## rplU, Large ribosomal subunit protein bL21 in Proteus mirabilis [B4F2A6]

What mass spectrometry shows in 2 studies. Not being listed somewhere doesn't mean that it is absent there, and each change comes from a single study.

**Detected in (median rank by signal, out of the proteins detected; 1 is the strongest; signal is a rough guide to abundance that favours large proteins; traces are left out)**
* biofilm (Proteus mirabilis with Escherichia coli)  no. 180 of 5300 (1 study)
* biofilm (Proteus mirabilis with Escherichia coli with Enterococcus faecalis)  no. 210 of 5700 (1 study)
* cultured cells  no. 140 of 1700 (1 study)
* biofilm (Proteus mirabilis with Enterococcus faecalis)  no. 240 of 5000 (1 study)